## NCU07173 – ADP-ribosylation factor 6 in Neurospora crassa [Q1K5W4]

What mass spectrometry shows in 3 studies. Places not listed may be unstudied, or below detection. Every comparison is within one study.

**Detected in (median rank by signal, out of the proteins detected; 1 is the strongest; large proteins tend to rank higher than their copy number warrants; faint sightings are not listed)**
- mycelium: no. 1600 of 3600 (1 study)
- cultured cells: no. 1600 of 3200 (2 studies, 1500 to 1800)
- conidia: no. 1800 of 3600 (1 study)